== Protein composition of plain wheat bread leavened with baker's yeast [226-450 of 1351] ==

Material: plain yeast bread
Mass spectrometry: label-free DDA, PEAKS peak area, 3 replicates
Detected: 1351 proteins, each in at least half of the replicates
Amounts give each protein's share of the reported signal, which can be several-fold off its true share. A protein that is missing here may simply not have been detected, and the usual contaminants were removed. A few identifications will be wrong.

226. CFC21_019727, Plant antimicrobial peptide domain-containing protein [A0A3B6B7S9] from Triticum aestivum: 270 ppm
227. CFC21_055370, Bifunctional inhibitor/plant lipid transfer protein/seed storage helical domain-containing protein [A0A3B6I296] from Triticum aestivum: 260 ppm
228. A0A3B6IUN7, Histone H2A/H2B/H3 domain-containing protein from Triticum aestivum: 260 ppm
229. QCR2, Cytochrome b-c1 complex subunit 2, mitochondrial [P07257] from Saccharomyces cerevisiae: 260 ppm
230. CFC21_045993, Small ribosomal subunit protein uS7c [A0A3B6GLN8] from Triticum aestivum: 250 ppm
231. ERR3, Enolase-related protein 3 [P42222] from Saccharomyces cerevisiae: 250 ppm
232. GND1, 6-phosphogluconate dehydrogenase, decarboxylating 1 [P38720] from Saccharomyces cerevisiae: 250 ppm
233. CYC1, Cytochrome c isoform 1 [P00044] from Saccharomyces cerevisiae: 250 ppm
234. CFC21_067669, Beta-glucosidase [A0A3B6KPK9] from Triticum aestivum: 250 ppm
235. RPS8A, Small ribosomal subunit protein eS8A [P0CX39] from Saccharomyces cerevisiae: 250 ppm
236. CAMPLR22A2D_LOCUS1521, 40S ribosomal protein S6 [A0A2X0SLI3] from Triticum aestivum: 240 ppm
237. LOC123058077, Uncharacterized protein [A0A3B5Y2A7] from Triticum aestivum: 240 ppm
238. CFC21_006360, Ribosomal protein L17 [Q5I7K4] from Triticum aestivum: 240 ppm
239. SHM2, Serine hydroxymethyltransferase, cytosolic [P37291] from Saccharomyces cerevisiae: 240 ppm
240. RPL13B, Large ribosomal subunit protein eL13B [P40212] from Saccharomyces cerevisiae: 240 ppm
241. RPL20B, Large ribosomal subunit protein eL20B [P0CX24] from Saccharomyces cerevisiae: 240 ppm
242. RPL36B, Large ribosomal subunit protein eL36B [O14455] from Saccharomyces cerevisiae: 240 ppm
243. CFC21_062658, Small ribosomal subunit protein eS1 [A0A3B6JNU8] from Triticum aestivum: 240 ppm
244. CFC21_007068, Peptidase M24 domain-containing protein [A0A3B5YZ06] from Triticum aestivum: 240 ppm
245. LOC123079556, phosphoglycerate mutase (2 3-diphosphoglycerate-independent) [A0A3B6H0L0] from Triticum aestivum: 240 ppm
246. CFC21_029545, Actin [W5AFW9] from Triticum aestivum: 240 ppm
247. LOC123087100, phosphoglucomutase (alpha-D-glucose-1 6-bisphosphate-dependent) [A0A3B6HW60] from Triticum aestivum: 230 ppm
248. CFC21_006009, Uncharacterized protein [A0A0C4BIR6] from Triticum aestivum: 230 ppm
249. CFC21_013530, Uncharacterized protein [A0A3B6A0K5] from Triticum aestivum: 230 ppm
250. CFC21_073584, Ribosomal protein L13a [A0A3B6LTN4] from Triticum aestivum: 230 ppm
251. RPL7B, Large ribosomal subunit protein uL30B [Q12213] from Saccharomyces cerevisiae: 230 ppm
252. RPL2A, Large ribosomal subunit protein uL2A [P0CX45] from Saccharomyces cerevisiae: 230 ppm
253. CFC21_098397, SMP domain-containing protein [A0A3B6RL18] from Triticum aestivum: 230 ppm
254. CFC21_096045, Profilin [A0A3B6R960] from Triticum aestivum: 230 ppm
255. RPS24A, Small ribosomal subunit protein eS24A [P0CX31] from Saccharomyces cerevisiae: 230 ppm
256. CAMPLR22A2D_LOCUS5300, Peroxiredoxin [D0PRB4] from Triticum aestivum: 230 ppm
257. ADK1, Adenylate kinase [P07170] from Saccharomyces cerevisiae: 220 ppm
258. TAL1, Transaldolase [P15019] from Saccharomyces cerevisiae: 220 ppm
259. RPS21B, Small ribosomal subunit protein eS21B [Q3E754] from Saccharomyces cerevisiae: 220 ppm
260. RPS5, Small ribosomal subunit protein uS7 [P26783] from Saccharomyces cerevisiae: 220 ppm
261. CFC21_023692, 1 4-alpha-glucan branching enzyme [A0A3B6C715] from Triticum aestivum: 220 ppm
262. RPL10, Large ribosomal subunit protein uL16 [P41805] from Saccharomyces cerevisiae: 220 ppm
263. RPL3, Large ribosomal subunit protein uL3 [P14126] from Saccharomyces cerevisiae: 220 ppm
264. CFC21_060618, Dehydrin [A0A3B6JGH7] from Triticum aestivum: 220 ppm
265. CFC21_007684, Small ribosomal subunit protein uS8c [E2F3W4] from Triticum aestivum: 210 ppm
266. CFC21_104320, 60S acidic ribosomal protein P3 [A0A3B6SHJ3] from Triticum aestivum: 210 ppm
267. RPL24A, Large ribosomal subunit protein eL24A [P04449] from Saccharomyces cerevisiae: 210 ppm
268. CFC21_051805, Histone H2A [A0A3B6HS34] from Triticum aestivum: 210 ppm
269. CFC21_065086, Pyruvate kinase [W5G100] from Triticum aestivum: 210 ppm
270. CFC21_057731, Uncharacterized protein [A0A3B6ISW5] from Triticum aestivum: 210 ppm
271. CFC21_006536, Secretory protein [A0A3B5YWB5] from Triticum aestivum: 210 ppm
272. CAMPLR22A2D_LOCUS3027, Genome assembly chromosome: II [W5BSX7] from Triticum aestivum: 210 ppm
273. YDR341C, Arginine--tRNA ligase, cytoplasmic [Q05506] from Saccharomyces cerevisiae: 210 ppm
274. ASC1, Small ribosomal subunit protein RACK1 [P38011] from Saccharomyces cerevisiae: 210 ppm
275. RPL28, Large ribosomal subunit protein uL15 [P02406] from Saccharomyces cerevisiae: 200 ppm
276. RPS15, Small ribosomal subunit protein uS19 [Q01855] from Saccharomyces cerevisiae: 200 ppm
277. RPS4B, Small ribosomal subunit protein eS4B [P0CX36] from Saccharomyces cerevisiae: 200 ppm
278. MIA40, Mitochondrial intermembrane space import and assembly protein 40 [P36046] from Saccharomyces cerevisiae: 200 ppm, seen in 2 of 3
279. CFC21_035559, Carbonic anhydrase [A0A3B6EGI5] from Triticum aestivum: 200 ppm
280. CFC21_035686, Aspartic proteinase [A0A3B6EGL9] from Triticum aestivum: 200 ppm
281. HTA2, Histone H2A.2 [P04912] from Saccharomyces cerevisiae: 190 ppm
282. TSA1, Peroxiredoxin TSA1 [P34760] from Saccharomyces cerevisiae: 190 ppm
283. LEU4, 2-isopropylmalate synthase [P06208] from Saccharomyces cerevisiae: 190 ppm
284. CFC21_066623, 60S ribosomal protein L7a [A0A1D5Z340] from Triticum aestivum: 190 ppm
285. YDL124W, NADPH-dependent alpha-keto amide reductase [Q07551] from Saccharomyces cerevisiae: 190 ppm
286. YNR034W-A, Uncharacterized protein YNR034W-A [Q3E841] from Saccharomyces cerevisiae: 190 ppm
287. TKL1, Transketolase 1 [P23254] from Saccharomyces cerevisiae: 190 ppm
288. RPL25, Large ribosomal subunit protein uL23 [P04456] from Saccharomyces cerevisiae: 180 ppm
289. RPS18B, Small ribosomal subunit protein uS13B [P0CX56] from Saccharomyces cerevisiae: 180 ppm
290. CFC21_034625, Ribosomal protein L11 [Q5I7L2] from Triticum aestivum: 180 ppm
291. RPS20, Small ribosomal subunit protein uS10 [P38701] from Saccharomyces cerevisiae: 180 ppm
292. LOC542831, Starch synthase chloroplastic/amyloplastic [A0A3B6TJZ4] from Triticum aestivum: 180 ppm
293. CFC21_075564, phosphopyruvate hydratase [A0A3B6LF92] from Triticum aestivum: 180 ppm
294. CFC21_038660, Pectin acetylesterase [A0A3B6ETT6] from Triticum aestivum: 180 ppm
295. HTB2, Histone H2B.2 [P02294] from Saccharomyces cerevisiae: 180 ppm
296. CFC21_025034, Small ribosomal subunit protein uS17 N-terminal domain-containing protein [W5BFB7] from Triticum aestivum: 180 ppm
297. FDH1, Formate dehydrogenase 1 [Q08911] from Saccharomyces cerevisiae: 180 ppm
298. CFC21_025080, Uncharacterized protein [A0A3B6CE61] from Triticum aestivum: 170 ppm
299. MCR1, NADH-cytochrome b5 reductase 2 [P36060] from Saccharomyces cerevisiae: 170 ppm
300. CFC21_111680, Histidine kinase/HSP90-like ATPase domain-containing protein [A0A3B6TYS2] from Triticum aestivum: 170 ppm
301. RPL19B, Large ribosomal subunit protein eL19 [P0CX83] from Saccharomyces cerevisiae: 170 ppm
302. CFC21_090270, Aconitate hydratase [A0A3B6PT84] from Triticum aestivum: 170 ppm
303. CATA, Catalase [P55313] from Triticum aestivum: 170 ppm
304. GRE1, Protein GRE1 [Q08969] from Saccharomyces cerevisiae: 170 ppm
305. SAH1, Adenosylhomocysteinase [P39954] from Saccharomyces cerevisiae: 170 ppm
306. RPL23A, Large ribosomal subunit protein uL14A [P0CX41] from Saccharomyces cerevisiae: 170 ppm
307. CFC21_074379, 40S ribosomal protein S26 [A0A3B6LWE1] from Triticum aestivum: 170 ppm
308. MLS1, Malate synthase 1 [P30952] from Saccharomyces cerevisiae: 170 ppm
309. PGM2, Phosphoglucomutase 2 [P37012] from Saccharomyces cerevisiae: 170 ppm
310. RPS7A, Small ribosomal subunit protein eS7A [P26786] from Saccharomyces cerevisiae: 160 ppm
311. CFC21_049897, Xylanase inhibitor 725ACC [A7UME1] from Triticum aestivum: 160 ppm
312. A0A3B6MQZ0, Proton pump-interactor 1 from Triticum aestivum: 160 ppm
313. CFC21_062683, Cupin type-1 domain-containing protein [A0A3B6JKR7] from Triticum aestivum: 160 ppm
314. CFC21_057671, Cupin type-1 domain-containing protein [A0A3B6IQY2] from Triticum aestivum: 160 ppm
315. CFC21_054424, Small ribosomal subunit protein uS15 N-terminal domain-containing protein [W5I035] from Triticum aestivum: 150 ppm
316. CFC21_050980, Uncharacterized protein [A0A3B6HPE1] from Triticum aestivum: 150 ppm
317. ADE17, Bifunctional purine biosynthesis protein ADE17 [P38009] from Saccharomyces cerevisiae: 150 ppm
318. PFP-ALPHA, Pyrophosphate--fructose 6-phosphate 1-phosphotransferase subunit alpha [A0A3B6LFH5] from Triticum aestivum: 150 ppm
319. FAS1, Fatty acid synthase subunit beta [P07149] from Saccharomyces cerevisiae: 150 ppm
320. RPS14B, Small ribosomal subunit protein uS11B [P39516] from Saccharomyces cerevisiae: 150 ppm
321. ACS1, Acetyl-coenzyme A synthetase 1 [Q01574] from Saccharomyces cerevisiae: 150 ppm
322. RPL11B, Large ribosomal subunit protein uL5B [Q3E757] from Saccharomyces cerevisiae: 150 ppm
323. GRX2, Glutaredoxin-2 [P17695] from Saccharomyces cerevisiae: 150 ppm
324. CFC21_066417, Uncharacterized protein [A0A3B6KKI2] from Triticum aestivum: 150 ppm
325. TKL2, Transketolase 2 [P33315] from Saccharomyces cerevisiae: 150 ppm
326. IPP1, Inorganic pyrophosphatase [P00817] from Saccharomyces cerevisiae: 150 ppm
327. CFC21_106478, Large ribosomal subunit protein uL6 alpha-beta domain-containing protein [A0A3B6TBF6] from Triticum aestivum: 150 ppm
328. CFC21_036887, Triose-phosphate isomerase [A0A3B6EM13] from Triticum aestivum: 150 ppm
329. A0A3B6IX92, Acireductone dioxygenase from Triticum aestivum: 150 ppm
330. LOC123146845, PINB-2v1-3 [H6U7Y8] from Triticum aestivum: 150 ppm
331. CFC21_087522, 30S ribosomal protein S11 chloroplastic [A0A3B6PIY7] from Triticum aestivum: 150 ppm
332. Em-D1, Em protein [Q9ZR70] from Triticum aestivum: 140 ppm
333. CFC21_108261, SHSP domain-containing protein [A0A3B6TNG6] from Triticum aestivum: 140 ppm
334. CFC21_011909, Nucleoside diphosphate kinase [A0A3B5ZWB5] from Triticum aestivum: 140 ppm
335. UGP1, UTP--glucose-1-phosphate uridylyltransferase [P32861] from Saccharomyces cerevisiae: 140 ppm
336. RPL14A, Large ribosomal subunit protein eL14A [P36105] from Saccharomyces cerevisiae: 140 ppm
337. IDH1, Isocitrate dehydrogenase [NAD] subunit 1, mitochondrial [P28834] from Saccharomyces cerevisiae: 140 ppm
338. A0A3B6PR10, ADP/ATP translocase from Triticum aestivum: 140 ppm
339. WTM1, Transcriptional modulator WTM1 [Q12363] from Saccharomyces cerevisiae: 130 ppm
340. CFC21_110375, Glutaredoxin-dependent peroxiredoxin [A0A3B6TIG0] from Triticum aestivum: 130 ppm
341. RPS13, Small ribosomal subunit protein uS15 [P05756] from Saccharomyces cerevisiae: 130 ppm
342. CFC21_078315, FAD dependent oxidoreductase domain-containing protein [A0A3B6MSN4] from Triticum aestivum: 130 ppm
343. RPS2, Small ribosomal subunit protein uS5 [P25443] from Saccharomyces cerevisiae: 130 ppm
344. IDP2, Isocitrate dehydrogenase [NADP] cytoplasmic [P41939] from Saccharomyces cerevisiae: 130 ppm
345. LOC123119132, RRM domain-containing protein [A0A3B6MJX3] from Triticum aestivum: 130 ppm
346. CFC21_035097, EF-hand domain-containing protein [A0A3B6EIH6] from Triticum aestivum: 130 ppm
347. pdil4-1, Protein disulfide isomerase family protein 4-1 [D8L9B3] from Triticum aestivum: 130 ppm
348. CFC21_056751, Serpin domain-containing protein [A0A3B6IP10] from Triticum aestivum: 130 ppm, seen in 2 of 3
349. LOC123066247, Uncharacterized protein [A0A3B5Y5E3] from Triticum aestivum: 130 ppm
350. RPS16A, Small ribosomal subunit protein uS9A [P0CX51] from Saccharomyces cerevisiae: 130 ppm
351. xiI, Xylanase inhibitor [Q8H0K8] from Triticum aestivum: 130 ppm
352. GDH1, NADP-specific glutamate dehydrogenase 1 [P07262] from Saccharomyces cerevisiae: 130 ppm
353. LOC123104893, Large ribosomal subunit protein uL18 C-terminal eukaryotes domain-containing protein [A0A3B6KP24] from Triticum aestivum: 130 ppm
354. RPL1B, Large ribosomal subunit protein uL1B [P0CX44] from Saccharomyces cerevisiae: 130 ppm
355. A0A3B6D5N6, 40S ribosomal protein S6 from Triticum aestivum: 130 ppm
356. RPL27A, Large ribosomal subunit protein eL27A [P0C2H6] from Saccharomyces cerevisiae: 130 ppm
357. LOC123187066, Outer envelope pore protein 16 chloroplastic [A0A3B5XU15] from Triticum aestivum: 130 ppm
358. CFC21_103348, Enoyl reductase (ER) domain-containing protein [A0A3B6SI63] from Triticum aestivum: 120 ppm
359. RPL21B, Large ribosomal subunit protein eL21B [Q12672] from Saccharomyces cerevisiae: 120 ppm
360. CFC21_083163, Uncharacterized protein [A0A3B6NQ47] from Triticum aestivum: 120 ppm
361. CFC21_053114, 40S ribosomal protein S27 [A0A341UET3] from Triticum aestivum: 120 ppm
362. HSP10, 10 kDa heat shock protein, mitochondrial [P38910] from Saccharomyces cerevisiae: 120 ppm
363. A0A3B5Y2W1, Uncharacterized protein from Triticum aestivum: 120 ppm
364. CFC21_028780, Large ribosomal subunit protein uL15/eL18 domain-containing protein [A0A3B6DCS5] from Triticum aestivum: 120 ppm
365. ADH2, Alcohol dehydrogenase 2 [P00331] from Saccharomyces cerevisiae: 120 ppm
366. CFC21_013801, 60S ribosomal protein L18a [A0A1D5SRX8] from Triticum aestivum: 120 ppm
367. RTN1, Reticulon-like protein 1 [Q04947] from Saccharomyces cerevisiae: 120 ppm
368. CFC21_090316, K Homology domain-containing protein [A0A3B6PVC1] from Triticum aestivum: 120 ppm
369. ACT1, Actin [P60010] from Saccharomyces cerevisiae: 120 ppm
370. RPL34B, Large ribosomal subunit protein eL34B [P40525] from Saccharomyces cerevisiae: 120 ppm
371. CFC21_107037, Small ribosomal subunit protein uS10 domain-containing protein [A0A3B6TJK6] from Triticum aestivum: 120 ppm
372. LOC123068952, glutamine--tRNA ligase [A0A3B6FIX9] from Triticum aestivum: 110 ppm
373. COR1, Cytochrome b-c1 complex subunit 1, mitochondrial [P07256] from Saccharomyces cerevisiae: 110 ppm
374. A0A3B6PF71, Uncharacterized protein from Triticum aestivum: 110 ppm
375. PDF22, Defensin [A0A060AJU4] from Triticum aestivum: 110 ppm
376. RPL31B, Large ribosomal subunit protein eL31B [P0C2H9] from Saccharomyces cerevisiae: 110 ppm
377. RPL6A, Large ribosomal subunit protein eL6A [Q02326] from Saccharomyces cerevisiae: 110 ppm
378. OLA1, Obg-like ATPase 1 [P38219] from Saccharomyces cerevisiae: 110 ppm
379. RPS9A, Small ribosomal subunit protein uS4A [O13516] from Saccharomyces cerevisiae: 110 ppm
380. LOC123093119, Cupin type-1 domain-containing protein [A0A3B6ISM7] from Triticum aestivum: 110 ppm
381. CFC21_034353, 40S ribosomal protein S3 [W5I1R7] from Triticum aestivum: 110 ppm
382. CFC21_090133, S-(hydroxymethyl)glutathione dehydrogenase [A0A3B6PS43] from Triticum aestivum: 110 ppm
383. CFC21_007193, NAC-A/B domain-containing protein [A0A3B5YY70] from Triticum aestivum: 110 ppm
384. CFC21_077565, Trehalose 6-phosphate phosphatase [A0A3B6MQ77] from Triticum aestivum: 110 ppm
385. CFC21_105441, Protein kinase domain-containing protein [A0A3B6SSI9] from Triticum aestivum: 110 ppm
386. CFC21_018185, Large ribosomal subunit protein eL14 domain-containing protein [A0A096ULG3] from Triticum aestivum: 110 ppm
387. BGL2, Glucan 1,3-beta-glucosidase [P15703] from Saccharomyces cerevisiae: 110 ppm
388. A0A3B5ZM30, Omega gliadin from Triticum aestivum: 110 ppm
389. Pho1, Alpha-1 4 glucan phosphorylase [B2LXU4] from Triticum aestivum: 110 ppm
390. Ran1-2, GTP-binding nuclear protein [Q944C6] from Triticum aestivum: 100 ppm
391. CFC21_009000, Uncharacterized protein [A0A3B5Z4H5] from Triticum aestivum: 100 ppm
392. OYE2, NADPH dehydrogenase 2 [Q03558] from Saccharomyces cerevisiae: 100 ppm
393. ALDH7B1, aldehyde dehydrogenase (NAD(+)) [W5FWT6] from Triticum aestivum: 100 ppm
394. RPL5, Large ribosomal subunit protein uL18 [P26321] from Saccharomyces cerevisiae: 100 ppm
395. SAM2, S-adenosylmethionine synthase 2 [P19358] from Saccharomyces cerevisiae: 100 ppm
396. CFC21_024898, Glutathione peroxidase [A0A3B6CB61] from Triticum aestivum: 100 ppm
397. COX4, Cytochrome c oxidase subunit 4, mitochondrial [P04037] from Saccharomyces cerevisiae: 100 ppm
398. CFC21_028030, Ricin B lectin domain-containing protein [A0A3B6D742] from Triticum aestivum: 100 ppm
399. GPP1, Glycerol-1-phosphate phosphohydrolase 1 [P41277] from Saccharomyces cerevisiae: 100 ppm
400. CYB2, L-lactate dehydrogenase (cytochrome) [P00175] from Saccharomyces cerevisiae: 100 ppm
401. CFC21_053723, Zeamatin-like protein [A0A3B6HXP8] from Triticum aestivum: 100 ppm
402. CFC21_007489, Bowman-Birk serine protease inhibitors family domain-containing protein [A0A3B5Z0M5] from Triticum aestivum: 100 ppm
403. CAMPLR22A2D_LOCUS5386, Calreticulin [W5BVA4] from Triticum aestivum: 99 ppm
404. DPS1, Aspartate--tRNA ligase, cytoplasmic [P04802] from Saccharomyces cerevisiae: 99 ppm
405. CFC21_041453, NADP-dependent oxidoreductase domain-containing protein [W5CWR9] from Triticum aestivum: 99 ppm
406. AGP-S, Glucose-1-phosphate adenylyltransferase small subunit, chloroplastic/amyloplastic [P30523] from Triticum aestivum: 98 ppm
407. P40621, HMG1/2-like protein from Triticum aestivum: 98 ppm
408. RPS22B, Small ribosomal subunit protein uS8B [Q3E7Y3] from Saccharomyces cerevisiae: 98 ppm
409. CFC21_083678, Succinate--CoA ligase [A0A1D6B2M0] from Triticum aestivum: 98 ppm
410. PRX1, Peroxiredoxin PRX1, mitochondrial [P34227] from Saccharomyces cerevisiae: 97 ppm
411. RTN2, Reticulon-like protein 2 [Q12443] from Saccharomyces cerevisiae: 97 ppm
412. CFC21_071132, Polyadenylate-binding protein [A0A3B6LKB2] from Triticum aestivum: 96 ppm
413. PSA1, Mannose-1-phosphate guanyltransferase [P41940] from Saccharomyces cerevisiae: 96 ppm
414. CFC21_031878, methylmalonate-semialdehyde dehydrogenase (CoA acylating) [A0A3B6DJC6] from Triticum aestivum: 95 ppm
415. CFC21_010645, Large ribosomal subunit protein uL23 N-terminal domain-containing protein [A0A3B6B204] from Triticum aestivum: 95 ppm
416. ILV2, Acetolactate synthase catalytic subunit, mitochondrial [P07342] from Saccharomyces cerevisiae: 95 ppm
417. RPL35A, Large ribosomal subunit protein uL29A [P0CX84] from Saccharomyces cerevisiae: 93 ppm
418. pinBv2, Puroindoline b-like protein 2v2 [B1GXL6] from Triticum aestivum: 93 ppm
419. CFC21_005477, Cupin type-1 domain-containing protein [A0A3B5YTF2] from Triticum aestivum: 93 ppm
420. CFC21_068241, H15 domain-containing protein [A0A3B6KRY4] from Triticum aestivum: 93 ppm
421. CFC21_011030, 30S ribosomal protein S4 chloroplastic [W5FPA7] from Triticum aestivum: 92 ppm
422. RPL15A, Large ribosomal subunit protein eL15A [P05748] from Saccharomyces cerevisiae: 92 ppm
423. LOC100682521, Histidine kinase/HSP90-like ATPase domain-containing protein [A0A3B6D834] from Triticum aestivum: 92 ppm
424. CFC21_038625, 40S ribosomal protein S28 [W5E8X2] from Triticum aestivum: 91 ppm
425. Hsp90.3-A1, Heat shock protein 90 [F4Y595] from Triticum aestivum: 91 ppm
426. NQM1, Transaldolase NQM1 [P53228] from Saccharomyces cerevisiae: 91 ppm
427. CFC21_006450, 40S ribosomal protein S17 [A0A3B5YWZ3] from Triticum aestivum: 90 ppm
428. CFC21_047534, Isocitrate dehydrogenase [A0A3B6GTN3] from Triticum aestivum: 90 ppm
429. CFC21_058947, Small ribosomal subunit protein uS2 [W5E2W7] from Triticum aestivum: 89 ppm
430. CFC21_025009, Uncharacterized protein [A0A3B6CDW4] from Triticum aestivum: 88 ppm
431. RPL16B, Large ribosomal subunit protein uL13B [P26785] from Saccharomyces cerevisiae: 88 ppm
432. CFC21_098223, Ribosomal protein P1 [Q5I7K5] from Triticum aestivum: 87 ppm
433. DDR48, Stress protein DDR48 [P18899] from Saccharomyces cerevisiae: 87 ppm
434. YMR315W, Uncharacterized protein YMR315W [Q04869] from Saccharomyces cerevisiae: 86 ppm
435. VMA2, V-type proton ATPase subunit B [P16140] from Saccharomyces cerevisiae: 85 ppm
436. RPL18A, Large ribosomal subunit protein eL18A [P0CX49] from Saccharomyces cerevisiae: 85 ppm
437. MAL32, Alpha-glucosidase MAL32 [P38158] from Saccharomyces cerevisiae: 85 ppm
438. CFC21_042262, 40S ribosomal protein S24 [A0A1D6DK86] from Triticum aestivum: 85 ppm
439. CFC21_099965, Bifunctional inhibitor/plant lipid transfer protein/seed storage helical domain-containing protein [A0A3B6UA79] from Triticum aestivum: 85 ppm
440. CAMPLR22A2D_LOCUS2926, Genome assembly chromosome: II [W5AP46] from Triticum aestivum: 85 ppm
441. CFC21_033444, Fructose-bisphosphate aldolase [A0A3B6E9X3] from Triticum aestivum: 84 ppm, seen in 2 of 3
442. CAMPLR22A2D_LOCUS2932, Genome assembly chromosome: II [A0A1D5UPC7] from Triticum aestivum: 84 ppm
443. KGD1, 2-oxoglutarate dehydrogenase, mitochondrial [P20967] from Saccharomyces cerevisiae: 84 ppm
444. Q43691, Trypsin/alpha-amylase inhibitor CMX2 from Triticum aestivum: 83 ppm, seen in 2 of 3
445. CFC21_080090, H15 domain-containing protein [A0A3B6MZC2] from Triticum aestivum: 83 ppm
446. RPL9B, Large ribosomal subunit protein uL6B [P51401] from Saccharomyces cerevisiae: 83 ppm
447. RPS12, Small ribosomal subunit protein eS12 [P48589] from Saccharomyces cerevisiae: 83 ppm
448. MRP8, Uncharacterized protein MRP8 [P35719] from Saccharomyces cerevisiae: 81 ppm
449. A0A3B5XUE9, Knottin scorpion toxin-like domain-containing protein from Triticum aestivum: 80 ppm
450. PMA2, Plasma membrane ATPase 2 [P19657] from Saccharomyces cerevisiae: 80 ppm